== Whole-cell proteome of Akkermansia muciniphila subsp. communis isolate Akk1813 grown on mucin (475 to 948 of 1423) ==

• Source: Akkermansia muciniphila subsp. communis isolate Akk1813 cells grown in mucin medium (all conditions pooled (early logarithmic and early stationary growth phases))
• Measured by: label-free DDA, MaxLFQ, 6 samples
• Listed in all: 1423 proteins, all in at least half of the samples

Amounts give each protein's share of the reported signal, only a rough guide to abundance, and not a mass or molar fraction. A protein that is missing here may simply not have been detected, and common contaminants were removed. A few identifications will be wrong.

475. Amuc_0803 Coagulation factor 5/8 type domain protein  360 ppm
476. Amuc_0267 DUF177 domain-containing protein  360 ppm
477. argJ Arginine biosynthesis bifunctional protein ArgJ  360 ppm
478. hisB Imidazoleglycerol-phosphate dehydratase  360 ppm
479. murE UDP-N-acetylmuramoyl-L-alanyl-D-glutamate--2,6-diaminopimelate ligase  360 ppm
480. Amuc_0771 Beta-galactosidase  360 ppm
481. Amuc_1175 Band 7 protein  360 ppm
482. Amuc_1821 Putative SAM-dependent methyltransferase  350 ppm
483. Amuc_1519 Helicase domain protein  350 ppm
484. Amuc_1638 Type II and III secretion system protein  350 ppm
485. panC Pantothenate synthetase  350 ppm
486. Amuc_1177 Lipocalin family protein  350 ppm
487. Amuc_2133 Uncharacterized protein  350 ppm
488. obg GTPase Obg  350 ppm
489. Amuc_2037 Iron-sulfur cluster carrier protein  350 ppm
490. Amuc_0739 Nodulation protein L  350 ppm
491. Amuc_0753 Glycosyl transferase family 8  350 ppm
492. Amuc_2025 DEAD/DEAH box helicase domain protein  350 ppm
493. Amuc_0140 Tyrosine--tRNA ligase  340 ppm
494. Amuc_1597 Polyprenyl synthetase  340 ppm
495. Amuc_1219 Uncharacterized protein  340 ppm
496. Amuc_0595 Phospholipid/glycerol acyltransferase  340 ppm
497. kdsB 3-deoxy-manno-octulosonate cytidylyltransferase  340 ppm
498. Amuc_1480 Peptidase S11 D-alanyl-D-alanine carboxypeptidase 1  340 ppm
499. pyrD Dihydroorotate dehydrogenase (quinone)  340 ppm
500. Amuc_0887 2-oxoisovalerate dehydrogenase subunit alpha  340 ppm
501. Amuc_0885 Dihydrolipoamide acetyltransferase component of pyruvate dehydrogenase complex  340 ppm
502. mnmG tRNA uridine 5-carboxymethylaminomethyl modification enzyme MnmG  340 ppm
503. Amuc_1440 Nitroreductase  340 ppm
504. Amuc_1411 Uncharacterized protein  330 ppm
505. Amuc_1616 Polysaccharide deacetylase  330 ppm
506. Amuc_2176 UvrABC system protein A  330 ppm
507. Amuc_1785 Uncharacterized protein  330 ppm
508. Amuc_1106 Xaa-Pro aminopeptidase  320 ppm
509. Amuc_2001 Putative lipoprotein  320 ppm
510. Amuc_1129 Uncharacterized protein  320 ppm
511. Amuc_0896 uroporphyrinogen-III C-methyltransferase  320 ppm
512. Amuc_0283 Uncharacterized protein  320 ppm
513. gpmA 2,3-bisphosphoglycerate-dependent phosphoglycerate mutase  320 ppm
514. mraZ Transcriptional regulator MraZ  320 ppm
515. Amuc_0268 Histidine triad (HIT) protein  320 ppm
516. Amuc_0546 Biopolymer transport protein ExbD/TolR  320 ppm
517. Amuc_1516 Putative PAS/PAC sensor protein  310 ppm
518. pyrB Aspartate carbamoyltransferase catalytic subunit  310 ppm
519. Amuc_1060 Membrane-fusion protein-like protein  310 ppm
520. Amuc_0797 Protein serine/threonine phosphatase  310 ppm
521. ftsA Cell division protein FtsA  310 ppm
522. Amuc_2150 Quinolinate synthase  310 ppm
523. Amuc_1703 Ferritin  310 ppm
524. Amuc_1789 Molecular chaperone  300 ppm
525. Amuc_1751 1,4-alpha-glucan branching enzyme  300 ppm
526. Amuc_1187 Alpha-galactosidase  300 ppm
527. Amuc_0335 ABC transporter related  300 ppm
528. queF NADPH-dependent 7-cyano-7-deazaguanine reductase  300 ppm
529. Amuc_2029 Efflux transporter, RND family, MFP subunit  300 ppm
530. Amuc_0889 Efflux transporter, RND family, MFP subunit  300 ppm
531. Amuc_1730 Delta-aminolevulinic acid dehydratase  300 ppm
532. Amuc_2026 Beta-lactamase domain protein  300 ppm
533. Amuc_0343 Thiol:disulfide interchange protein-like protein  300 ppm
534. Amuc_0859 Anion transporter  290 ppm
535. Amuc_0071 Universal stress protein  290 ppm
536. murD UDP-N-acetylmuramoylalanine--D-glutamate ligase  290 ppm
537. proB Glutamate 5-kinase  290 ppm
538. Amuc_1473 Tetratricopeptide repeat protein  290 ppm
539. Amuc_1054 Uncharacterized protein  290 ppm
540. murB Multifunctional fusion protein  290 ppm
541. Amuc_0524 Lipoprotein  290 ppm
542. lepA Elongation factor 4  290 ppm
543. Amuc_0214 Thiamine pyrophosphate protein TPP binding domain protein  290 ppm
544. Amuc_0520 Uncharacterized protein  290 ppm
545. Amuc_0616 Protein serine/threonine phosphatase  290 ppm
546. Amuc_2118 Nitrilase/cyanide hydratase and apolipoprotein N-acyltransferase  290 ppm
547. Amuc_0037 Amino acid permease-associated region  290 ppm
548. Amuc_1280 Aminopeptidase  280 ppm
549. dnaX DNA polymerase III subunit gamma/tau  280 ppm
550. Amuc_0821 Peptidoglycan-binding LysM  280 ppm
551. Amuc_1771 Aminotransferase  280 ppm
552. Amuc_2152 YD repeat protein  280 ppm
553. Amuc_0863 Glycosyl hydrolase family 88  280 ppm
554. Amuc_0791 Pre-heme d1 synthase  280 ppm
555. Amuc_0216 Enterotoxin  280 ppm
556. gpsA Glycerol-3-phosphate dehydrogenase  280 ppm
557. Amuc_1726 UDP-glucuronate decarboxylase  280 ppm
558. Amuc_0152 Tubulin/FtsZ GTPase  280 ppm
559. Amuc_1495 3-dehydroquinate dehydratase  280 ppm
560. Amuc_1484 Thioredoxin domain-containing protein  280 ppm
561. argH Argininosuccinate lyase  280 ppm
562. menB 1,4-dihydroxy-2-naphthoyl-CoA synthase  280 ppm
563. Amuc_0116 FAD dependent oxidoreductase  270 ppm
564. Amuc_0164 Uncharacterized protein  270 ppm
565. rimO Ribosomal protein uS12 methylthiotransferase RimO  270 ppm
566. Amuc_0420 HEAT repeat domain-containing protein  270 ppm
567. Amuc_1572 Citrate synthase  270 ppm
568. Amuc_1238 MotA/TolQ/ExbB proton channel  270 ppm
569. Amuc_1498 Laccase domain-containing protein  270 ppm
570. Amuc_2112 Uncharacterized protein  270 ppm
571. Amuc_1600 FeS assembly SUF system protein SufT  270 ppm
572. nuoH NADH-quinone oxidoreductase subunit H  270 ppm
573. asnS Asparagine--tRNA ligase  270 ppm
574. Amuc_0058 ATP:guanido phosphotransferase  270 ppm
575. Amuc_0454 Sialate O-acetylesterase domain-containing protein  270 ppm
576. Amuc_1465 Signal peptidase I  270 ppm
577. ppk Polyphosphate kinase  270 ppm
578. Amuc_0374 DNA polymerase III subunit alpha  270 ppm
579. Amuc_0193 Cysteine desulfurase  260 ppm
580. Amuc_0750 Phosphoesterase RecJ domain protein  260 ppm
581. Amuc_1409 Uncharacterized protein  260 ppm
582. Amuc_0222 Uncharacterized protein  260 ppm
583. Amuc_1499 Putative sigma E regulatory protein, MucB/RseB  260 ppm
584. rsmA Ribosomal RNA small subunit methyltransferase A  260 ppm
585. ispH 4-hydroxy-3-methylbut-2-enyl diphosphate reductase  260 ppm
586. pdxJ Pyridoxine 5'-phosphate synthase  260 ppm
587. gatC Aspartyl/glutamyl-tRNA(Asn/Gln) amidotransferase subunit C  260 ppm
588. Amuc_0435 Uncharacterized protein  260 ppm
589. Amuc_0988 TatD-related deoxyribonuclease  260 ppm
590. Amuc_2039 Citramalate synthase  260 ppm
591. nuoB NADH-quinone oxidoreductase subunit B  250 ppm
592. Amuc_1103 Glutamyl aminopeptidase  250 ppm
593. Amuc_0079 Cobyrinic acid ac-diamide synthase  250 ppm
594. Amuc_0289 PpiC-type peptidyl-prolyl cis-trans isomerase  250 ppm
595. Amuc_0464 Uncharacterized protein  250 ppm
596. Amuc_0125 Lipolytic protein G-D-S-L family  250 ppm
597. murA UDP-N-acetylglucosamine 1-carboxyvinyltransferase  250 ppm
598. cmk Cytidylate kinase  250 ppm
599. Amuc_1245 Mannose-6-phosphate isomerase  250 ppm
600. Amuc_0060 Alpha-N-acetylglucosaminidase  250 ppm
601. Amuc_1079 L-aspartate oxidase  250 ppm
602. Amuc_1074 Sulfatase  250 ppm
603. dapF Diaminopimelate epimerase  250 ppm
604. Amuc_0488 FeS assembly protein SufB  240 ppm
605. hisH Imidazole glycerol phosphate synthase subunit HisH  240 ppm
606. Amuc_1859 2-dehydropantoate 2-reductase  240 ppm
607. rsmI Ribosomal RNA small subunit methyltransferase I  240 ppm
608. Amuc_0895 Putative beta-lactamase-inhibitor-like PepSY-like domain-containing protein  240 ppm
609. Amuc_1262 Pyridoxamine 5'-phosphate oxidase  240 ppm
610. Amuc_0514 Peptidoglycan glycosyltransferase  240 ppm
611. Amuc_0441 Nucleoside-diphosphate sugar epimerase  240 ppm
612. Amuc_1994 Serine/threonine protein kinase  240 ppm
613. Amuc_1693 oxoglutarate dehydrogenase (succinyl-transferring)  240 ppm
614. Amuc_1451 Ig protease IdeS domain-containing protein  240 ppm
615. Amuc_2163 Sel1 domain protein repeat-containing protein  240 ppm
616. Amuc_1520 DUF4391 domain-containing protein  240 ppm
617. Amuc_1818 PUA domain containing protein  240 ppm
618. Amuc_1777 von Willebrand factor type A  240 ppm
619. Amuc_1438 Glycosyl hydrolase family 98 putative carbohydrate binding module  240 ppm
620. Amuc_2020 LAO/AO transport system ATPase  240 ppm
621. der GTPase Der  240 ppm
622. Amuc_1608 NADH-quinone oxidoreductase subunit J  230 ppm
623. Amuc_1286 DNA topoisomerase (ATP-hydrolyzing)  230 ppm
624. Amuc_0072 Metallophosphoesterase  230 ppm
625. Amuc_0366 Transcriptional regulator, NifA subfamily, Fis Family  230 ppm
626. ligA DNA ligase  230 ppm
627. Amuc_1800 2,5-didehydrogluconate reductase  230 ppm
628. Amuc_1223 Orotidine-5'-phosphate decarboxylase  230 ppm
629. Amuc_0996 ABC transporter related  230 ppm
630. msrB Multifunctional fusion protein  230 ppm
631. Amuc_1806 Carboxymuconolactone decarboxylase  230 ppm
632. hldE Bifunctional protein HldE  230 ppm
633. Amuc_0064 5-oxopent-3-ene-1,2,5-tricarboxylate decarboxylase  230 ppm
634. Amuc_1951 NADH:flavin oxidoreductase/NADH oxidase  230 ppm
635. Amuc_1637 Alpha amylase catalytic region  230 ppm
636. Amuc_1618 Riboflavin synthase  230 ppm
637. Amuc_0964 Uncharacterized protein  220 ppm
638. Amuc_1027 ABC transporter related  220 ppm
639. Amuc_0589 Serine/threonine protein kinase  220 ppm
640. Amuc_1296 ABC transporter related  220 ppm
641. Amuc_1820 KH domain protein  220 ppm
642. rho Transcription termination factor Rho  220 ppm
643. Amuc_1312 Peptidase M16 domain protein  220 ppm
644. Amuc_2017 Uncharacterized phage-associated protein-like protein  220 ppm
645. Amuc_0350 Putative ATP-binding protein  220 ppm
646. Amuc_0850 RNA methyltransferase, TrmA family  220 ppm
647. Amuc_2066 L-glutamate gamma-semialdehyde dehydrogenase  220 ppm
648. Amuc_2111 ErfK/YbiS/YcfS/YnhG family protein  220 ppm
649. Amuc_1720 AMP-dependent synthetase and ligase  220 ppm
650. Amuc_1562 ATP-dependent nuclease subunit B-like protein  220 ppm
651. Amuc_0820 ErfK/YbiS/YcfS/YnhG family protein  220 ppm
652. Amuc_0287 MotA/TolQ/ExbB proton channel  220 ppm
653. Amuc_2011 Alanine racemase  220 ppm
654. Amuc_0877 DNA repair protein RecN  220 ppm
655. Amuc_1815 beta-N-acetylhexosaminidase  220 ppm
656. Amuc_2141 Transcriptional regulator  220 ppm
657. Amuc_0593 Phospholipid/glycerol acyltransferase  210 ppm
658. Amuc_1639 AsmA-like C-terminal domain-containing protein  210 ppm
659. panB 3-methyl-2-oxobutanoate hydroxymethyltransferase  210 ppm
660. Amuc_1756 Phosphoenolpyruvate-protein phosphotransferase  210 ppm
661. Amuc_1833 L-fucose transporter  210 ppm
662. Amuc_0460 Uncharacterized protein  210 ppm
663. glaB Alpha-1,3-galactosidase B  210 ppm
664. Amuc_1488 YicC family protein  210 ppm
665. murG UDP-N-acetylglucosamine--N-acetylmuramyl-(pentapeptide) pyrophosphoryl-undecaprenol N-acetylglucosamine transferase  210 ppm
666. Amuc_0194 Alpha/beta hydrolase  210 ppm
667. Amuc_1904 DUF4398 domain-containing protein  210 ppm
668. cysS Cysteine--tRNA ligase  210 ppm
669. Amuc_0807 TrkA-N domain protein  210 ppm
670. Amuc_0313 Glycosyltransferase RgtA/B/C/D-like domain-containing protein  210 ppm
671. Amuc_0467 Nudix hydrolase domain-containing protein  210 ppm
672. Amuc_0364 Uncharacterized protein  210 ppm
673. speA Biosynthetic arginine decarboxylase  200 ppm
674. miaB tRNA-2-methylthio-N(6)-dimethylallyladenosine synthase  200 ppm
675. Amuc_1750 LPS biosynthesis protein-like protein  200 ppm
676. Amuc_0269 Threonylcarbamoyl-AMP synthase  200 ppm
677. hflX GTPase HflX  200 ppm
678. Amuc_1119 Peptidase M43 pregnancy-associated plasma-A domain-containing protein  200 ppm
679. trpA Tryptophan synthase alpha chain  200 ppm
680. Amuc_0678 Organic solvent tolerance-like N-terminal domain-containing protein  200 ppm
681. pfp Pyrophosphate--fructose 6-phosphate 1-phosphotransferase  200 ppm
682. Amuc_1217 Lipoprotein  200 ppm
683. Amuc_1835 exo-alpha-sialidase  200 ppm
684. Amuc_2128 Hydrogenase (NiFe) small subunit HydA  200 ppm
685. Amuc_1533 indole-3-glycerol-phosphate synthase  200 ppm
686. Amuc_1838 Metal-sensitive transcriptional repressor  200 ppm
687. Amuc_0196 Serine/threonine protein kinase  200 ppm
688. Amuc_1055 Methylenetetrahydrofolate reductase  200 ppm
689. Amuc_0425 Signal recognition particle-docking protein FtsY  200 ppm
690. Amuc_0175 PDZ/DHR/GLGF domain protein  200 ppm
691. pyrR Bifunctional protein PyrR  200 ppm
692. Amuc_0572 XRE family transcriptional regulator  200 ppm
693. Amuc_0474 3-deoxy-D-manno-octulosonic acid transferase  190 ppm
694. Amuc_1032 beta-N-acetylhexosaminidase  190 ppm
695. Amuc_0486 Ferric uptake regulator, Fur family  190 ppm
696. Amuc_1850 Alanine racemase  190 ppm
697. Amuc_1022 Lipolytic protein G-D-S-L family  190 ppm
698. Amuc_2100 Aminoglycoside phosphotransferase  190 ppm
699. Amuc_2122 Glycosyl transferase family 51  190 ppm
700. Amuc_0219 Efflux transporter, RND family, MFP subunit  190 ppm
701. Amuc_1033 Sulfatase  190 ppm
702. ispF 2-C-methyl-D-erythritol 2,4-cyclodiphosphate synthase  190 ppm
703. aroA 3-phosphoshikimate 1-carboxyvinyltransferase  190 ppm
704. Amuc_0339 Phospholipid/glycerol acyltransferase  190 ppm
705. Amuc_1778 von Willebrand factor type A  190 ppm
706. Amuc_0218 P-type Ca(2+) transporter  190 ppm
707. rsfS Ribosomal silencing factor RsfS  190 ppm
708. infA Translation initiation factor IF-1  190 ppm
709. Amuc_1728 Two component transcriptional regulator, winged helix family  180 ppm
710. Amuc_0840 Sulfate transporter  180 ppm
711. Amuc_1964 Homoserine dehydrogenase  180 ppm
712. Amuc_1283 Outer membrane autotransporter barrel domain protein  180 ppm
713. Amuc_0977 LysM domain-containing protein  180 ppm
714. Amuc_1634 Phosphate transporter  180 ppm
715. Amuc_1583 Prepilin-type N-terminal cleavage/methylation domain-containing protein  180 ppm
716. Amuc_0868 Beta-hexosaminidase Amuc_0868  180 ppm
717. Amuc_1220 Alpha-N-acetylglucosaminidase  180 ppm
718. Amuc_1773 DUF218 domain-containing protein  180 ppm
719. Amuc_2129 Nickel-dependent hydrogenase large subunit  180 ppm
720. Amuc_0679 ABC transporter related  180 ppm
721. Amuc_1581 Glycosyl transferase family 2  180 ppm
722. Amuc_1688 Amidohydrolase  180 ppm
723. Amuc_1961 Methionine synthase  180 ppm
724. Amuc_0890 Transporter, hydrophobe/amphiphile efflux-1 (HAE1) family  180 ppm
725. Amuc_0501 TDP-4-keto-6-deoxy-D-glucose transaminase  180 ppm
726. Amuc_1856 Metallophosphoesterase  180 ppm
727. Amuc_0698 Beta-glucanase  180 ppm
728. Amuc_1486 Lipoprotein  170 ppm
729. Amuc_0066 Putative ATP/GTP-binding protein  170 ppm
730. Amuc_1094 ROK family protein  170 ppm
731. hemL Glutamate-1-semialdehyde 2,1-aminomutase  170 ppm
732. Amuc_0680 Haloacid dehalogenase-like hydrolase  170 ppm
733. Amuc_0403 ABC transporter related  170 ppm
734. Amuc_2124 Nicotinate-nucleotide adenylyltransferase  170 ppm
735. atpG ATP synthase gamma chain  170 ppm
736. rnr Ribonuclease R  170 ppm
737. Amuc_1622 Lipoprotein  170 ppm
738. Amuc_1910 Uncharacterized protein  170 ppm
739. Amuc_1039 Outer membrane autotransporter barrel domain protein  170 ppm
740. tsaD tRNA N6-adenosine threonylcarbamoyltransferase  170 ppm
741. Amuc_0539 Glycoside hydrolase family 2 sugar binding  170 ppm
742. Amuc_2076 Cell divisionFtsK/SpoIIIE  170 ppm
743. dxr 1-deoxy-D-xylulose 5-phosphate reductoisomerase  170 ppm
744. Amuc_1593 Fibronectin type-III domain-containing protein  170 ppm
745. Amuc_0963 ABC transporter related  170 ppm
746. Amuc_0223 hydroxymethylpyrimidine kinase  170 ppm
747. Amuc_0119 PDZ domain-containing protein  170 ppm
748. atpF ATP synthase subunit b  170 ppm
749. Amuc_1779 DUF4381 domain-containing protein  170 ppm
750. Amuc_1242 Inositol-1-monophosphatase  170 ppm
751. Amuc_2146 6-carboxy-5,6,7,8-tetrahydropterin synthase  170 ppm
752. proA Gamma-glutamyl phosphate reductase  170 ppm
753. Amuc_1253 Glutamate synthase  170 ppm
754. gmhA Phosphoheptose isomerase  170 ppm
755. polA DNA polymerase I  170 ppm
756. Amuc_0078 Serine/threonine protein kinase  170 ppm
757. Amuc_1267 Uncharacterized protein  160 ppm
758. Amuc_0736 Protein tyrosine phosphatase  160 ppm
759. fcl GDP-L-fucose synthase  160 ppm
760. trmD tRNA (guanine-N(1)-)-methyltransferase  160 ppm
761. Amuc_1582 Glycosyl transferase family 2  160 ppm
762. Amuc_0161 Mammalian cell entry related domain protein  160 ppm
763. Amuc_1753 Fe-S metabolism associated SufE  160 ppm
764. Amuc_2019 beta-N-acetylhexosaminidase  160 ppm
765. Amuc_1924 beta-N-acetylhexosaminidase  160 ppm
766. nrdR Transcriptional repressor NrdR  160 ppm
767. Amuc_1202 Lipocalin-like domain-containing protein  160 ppm
768. Amuc_0334 FtsX-like permease family protein  160 ppm
769. hisF Imidazole glycerol phosphate synthase subunit HisF  160 ppm
770. Amuc_1194 DNA topoisomerase (ATP-hydrolyzing)  160 ppm
771. Amuc_0238 Beta-lactamase domain protein  160 ppm
772. Amuc_1760 ABC transporter related  160 ppm
773. Amuc_0573 3'-5' exonuclease  160 ppm
774. Amuc_1426 Uncharacterized protein  160 ppm
775. Amuc_2102 cysteine-S-conjugate beta-lyase  160 ppm
776. Amuc_1775 Aldo/keto reductase  160 ppm
777. Amuc_0826 Uncharacterized protein  160 ppm
778. nadK NAD kinase  160 ppm
779. Amuc_1414 Polysaccharide export protein  160 ppm
780. Amuc_1261 Putative glucose-6-phosphate 1-epimerase  160 ppm
781. Amuc_0006 DUF4340 domain-containing protein  160 ppm
782. menG Demethylmenaquinone methyltransferase  160 ppm
783. Amuc_0913 Corrinoid adenosyltransferase  160 ppm
784. Amuc_1241 Glycosyl transferase family 51  160 ppm
785. Amuc_0183 Beta-lactamase  160 ppm
786. Amuc_0068 2-C-methyl-D-erythritol 4-phosphate cytidylyltransferase  150 ppm
787. Amuc_0003 ABC transporter related  150 ppm
788. Amuc_0332 Uncharacterized protein  150 ppm
789. Amuc_1763 Pyridoxal phosphate homeostasis protein  150 ppm
790. hprK HPr kinase/phosphorylase  150 ppm
791. Amuc_1936 Uncharacterized protein  150 ppm
792. aroC Chorismate synthase  150 ppm
793. Amuc_1944 6-phosphogluconate dehydrogenase NAD-binding  150 ppm
794. Amuc_0022 Lipolytic protein G-D-S-L family  150 ppm
795. Amuc_0718 phosphoglycolate phosphatase  150 ppm
796. Amuc_0793 Uncharacterized protein  150 ppm
797. Amuc_1812 Alpha amylase catalytic region  150 ppm
798. Amuc_0074 Lipoprotein  150 ppm
799. Amuc_0758 Uncharacterized protein  150 ppm
800. thiG Thiazole synthase  150 ppm
801. Amuc_1976 Sel1 domain protein repeat-containing protein  150 ppm
802. Amuc_0509 F0F1-type ATP synthase delta subunit-like protein  150 ppm
803. Amuc_0010 Alpha-L-fucosidase  150 ppm
804. fucK L-fuculokinase  150 ppm
805. folE2 GTP cyclohydrolase FolE2  140 ppm
806. truB tRNA pseudouridine synthase B  140 ppm
807. Amuc_0856 YidE/YbjL duplication  140 ppm
808. Amuc_1504 AMP nucleosidase  140 ppm
809. Amuc_0225 Sel1 domain protein repeat-containing protein  140 ppm
810. murF UDP-N-acetylmuramoyl-tripeptide--D-alanyl-D-alanine ligase  140 ppm
811. queA S-adenosylmethionine:tRNA ribosyltransferase-isomerase  140 ppm
812. ribH 6,7-dimethyl-8-ribityllumazine synthase  140 ppm
813. cobT Nicotinate-nucleotide--dimethylbenzimidazole phosphoribosyltransferase  140 ppm
814. Amuc_1673 Regulatory protein GntR HTH  140 ppm
815. Amuc_0726 FHA domain containing protein  140 ppm
816. Amuc_1780 DUF58 domain-containing protein  140 ppm
817. rbfA Ribosome-binding factor A  140 ppm
818. Amuc_1252 Glutamine synthetase catalytic region  140 ppm
819. Amuc_0987 Uncharacterized protein  140 ppm
820. thyA Thymidylate synthase  140 ppm
821. Amuc_0847 Metal dependent phosphohydrolase  140 ppm
822. Amuc_0937 Metal dependent phosphohydrolase  140 ppm
823. Amuc_0470 cysteine desulfurase  140 ppm
824. Amuc_0182 ABC transporter permease  140 ppm
825. Amuc_1883 Beta-lactamase domain protein  140 ppm
826. aroE Shikimate dehydrogenase (NADP(+))  140 ppm
827. Amuc_1852 Oligopeptide/dipeptide ABC transporter, ATPase subunit  140 ppm
828. Amuc_1227 Nucleoid-associated protein Amuc_1227  140 ppm
829. dxs 1-deoxy-D-xylulose-5-phosphate synthase  140 ppm
830. Amuc_0687 Outer membrane autotransporter barrel domain protein  140 ppm
831. Amuc_1566 Iron-containing alcohol dehydrogenase  140 ppm
832. Amuc_0953 Sulfatase  140 ppm
833. Amuc_0489 SufBD protein  130 ppm
834. Amuc_0909 3'-phosphate/5'-hydroxy nucleic acid ligase  130 ppm
835. Amuc_1059 Acriflavin resistance protein  130 ppm
836. Amuc_1462 phosphoglycolate phosphatase  130 ppm
837. trpF N-(5'-phosphoribosyl)anthranilate isomerase  130 ppm
838. lipA Lipoyl synthase  130 ppm
839. Amuc_1412 Uncharacterized protein  130 ppm
840. Amuc_1063 Ankyrin  130 ppm
841. Amuc_0664 N-acetylmuramoyl-L-alanine amidase  130 ppm
842. Amuc_1485 Uncharacterized protein  130 ppm
843. Amuc_1076 Glycosyltransferase-like protein  130 ppm
844. Amuc_0466 TPR repeat-containing protein  130 ppm
845. Amuc_1969 Uncharacterized protein  130 ppm
846. Amuc_1457 Phosphoribosylformimino-5-aminoimidazole carboxamide ribotide isomerase  130 ppm
847. Amuc_0959 dITP/XTP pyrophosphatase  130 ppm
848. Amuc_1786 DUF3592 domain-containing protein  130 ppm
849. Amuc_0491 Sulfatase  130 ppm
850. Amuc_1731 Uncharacterized protein  130 ppm
851. queC 7-cyano-7-deazaguanine synthase  130 ppm
852. Amuc_0958 Exodeoxyribonuclease III Xth  130 ppm
853. coaD Phosphopantetheine adenylyltransferase  130 ppm
854. Amuc_0084 PA14 domain-containing protein  120 ppm
855. Amuc_0341 Lipoprotein  120 ppm
856. Amuc_0284 Uncharacterized protein  120 ppm
857. Amuc_0102 Efflux transporter, RND family, MFP subunit  120 ppm
858. lspA Lipoprotein signal peptidase  120 ppm
859. Amuc_0278 NUDIX hydrolase  120 ppm
860. Amuc_0264 Metal dependent phosphohydrolase  120 ppm
861. Amuc_0176 Peptidase S1 and S6 chymotrypsin/Hap  120 ppm
862. Amuc_0209 dTDP-glucose 4,6-dehydratase  120 ppm
863. Amuc_0380 HlyC/CorC family transporter  120 ppm
864. Amuc_1788 Sulfatase-modifying factor enzyme-like domain-containing protein  120 ppm
865. Amuc_0396 Type I phosphodiesterase/nucleotide pyrophosphatase  120 ppm
866. Amuc_1490 TrkA-C domain protein  120 ppm
867. nadE Glutamine-dependent NAD(+) synthetase  120 ppm
868. Amuc_1575 DEAD/DEAH box helicase domain protein  120 ppm
869. Amuc_0149 Metallophosphoesterase  120 ppm
870. rsgA Small ribosomal subunit biogenesis GTPase RsgA  120 ppm
871. Amuc_0186 Glycoside hydrolase family 95  120 ppm
872. Amuc_0515 ErfK/YbiS/YcfS/YnhG family protein  120 ppm
873. Amuc_0254 Xylose isomerase domain protein TIM barrel  120 ppm
874. Amuc_1385 Uncharacterized protein  120 ppm
875. Amuc_0055 ABC transporter related  120 ppm
876. Amuc_0009 Bifunctional chorismate mutase/prephenate dehydratase  120 ppm
877. Amuc_1313 Metal dependent phosphohydrolase  120 ppm
878. Amuc_1697 protein-tyrosine-phosphatase  120 ppm
879. Amuc_2155 Uncharacterized protein  120 ppm
880. Amuc_0430 CinA-like protein  120 ppm
881. Amuc_0920 Glycosyl hydrolase family 109 protein 2  120 ppm
882. Amuc_1259 Lipolytic protein G-D-S-L family  120 ppm
883. Amuc_0067 GatB/YqeY domain protein  120 ppm
884. Amuc_1571 Peptidase M22 glycoprotease  120 ppm
885. Amuc_2147 DUF3313 domain-containing protein  120 ppm
886. Amuc_1967 Thioredoxin domain  120 ppm
887. Amuc_0340 CMP/dCMP deaminase zinc-binding  120 ppm
888. Amuc_0527 Serine acetyltransferase  120 ppm
889. Amuc_0167 PpiC-type peptidyl-prolyl cis-trans isomerase  120 ppm
890. Amuc_1527 Aldo/keto reductase  120 ppm
891. Amuc_1689 Dihydrolipoyl dehydrogenase  120 ppm
892. Amuc_1752 PEGA domain-containing protein  120 ppm
893. Amuc_0568 Thioesterase superfamily protein  110 ppm
894. Amuc_1853 Extracellular solute-binding protein family 5  110 ppm
895. Amuc_2046 Phosphoesterase  110 ppm
896. Amuc_2030 Transporter, hydrophobe/amphiphile efflux-1 (HAE1) family  110 ppm
897. Amuc_1487 Aminotransferase class I and II  110 ppm
898. Amuc_0808 RNA helicase  110 ppm
899. Amuc_0561 Sun protein  110 ppm
900. glaA Alpha-1,3-galactosidase A  110 ppm
901. Amuc_1273 Uncharacterized protein  110 ppm
902. Amuc_1188 Uncharacterized protein  110 ppm
903. Amuc_2078 non-specific protein-tyrosine kinase  110 ppm
904. fmt Methionyl-tRNA formyltransferase  110 ppm
905. Amuc_0409 Putative substrate-binding protein of aliphatic sulfonate ABC transporter  110 ppm
906. metXA Homoserine O-acetyltransferase  110 ppm
907. Amuc_0811 DNA polymerase III, delta subunit  110 ppm
908. Amuc_0391 Peptidase M23  110 ppm
909. Amuc_0571 MazG family protein  110 ppm
910. Amuc_1601 Uncharacterized protein  110 ppm
911. bioB Biotin synthase  110 ppm
912. Amuc_1716 Tetratricopeptide TPR_2 repeat protein  110 ppm
913. Amuc_0359 HlyD family efflux transporter periplasmic adaptor subunit  110 ppm
914. Amuc_0961 DUF362 domain-containing protein  110 ppm
915. Amuc_0128 DNA topoisomerase (ATP-hydrolyzing)  110 ppm
916. Amuc_0648 Beta-lactamase domain protein  110 ppm
917. Amuc_0504 DUF5069 domain-containing protein  110 ppm
918. Amuc_0299 Uncharacterized protein  110 ppm
919. Amuc_0668 Uncharacterized protein  110 ppm
920. bioD ATP-dependent dethiobiotin synthetase BioD  110 ppm
921. Amuc_0117 Agmatine deiminase  110 ppm
922. Amuc_1755 Sulfatase  110 ppm
923. Amuc_0552 indole-3-glycerol-phosphate synthase  110 ppm
924. tgt Queuine tRNA-ribosyltransferase  110 ppm
925. Amuc_0286 Biopolymer transporter ExbD  110 ppm
926. Amuc_2021 NUDIX hydrolase  110 ppm
927. Amuc_1117 Biotin and thiamin synthesis associated  110 ppm
928. Amuc_0015 DEAD-box ATP-dependent RNA helicase RhpA  110 ppm
929. Amuc_1081 Calcineurin-like phosphoesterase domain-containing protein  110 ppm
930. mutS DNA mismatch repair protein MutS  110 ppm
931. Amuc_0118 Uncharacterized protein  110 ppm
932. Amuc_1635 Thioredoxin domain-containing protein  110 ppm
933. Amuc_1088 Ferrous iron transport protein B  100 ppm
934. Amuc_0220 Transporter, hydrophobe/amphiphile efflux-1 (HAE1) family  100 ppm
935. Amuc_1825 Hemolysin A  100 ppm
936. pyrC Dihydroorotase  100 ppm
937. Amuc_1851 Oligopeptide/dipeptide ABC transporter, ATPase subunit  100 ppm
938. Amuc_0135 Conserved hypothetical membrane protein  100 ppm
939. Amuc_1466 FAD linked oxidase domain protein  100 ppm
940. Amuc_0202 Oxaloacetate decarboxylase gamma chain  100 ppm
941. Amuc_1320 MscS Mechanosensitive ion channel  100 ppm
942. Amuc_0475 Methyltransferase  100 ppm
943. Amuc_1047 Preprotein translocase, SecE subunit  100 ppm
944. Amuc_1493 DUF5666 domain-containing protein  100 ppm
945. Amuc_1509 HAD-superfamily hydrolase, subfamily IA, variant 3  100 ppm
946. Amuc_1260 Glycoside hydrolase family 37  100 ppm
947. Amuc_2168 Tetratricopeptide TPR_2 repeat protein  100 ppm
948. Amuc_1464 Squalene/phytoene synthase  100 ppm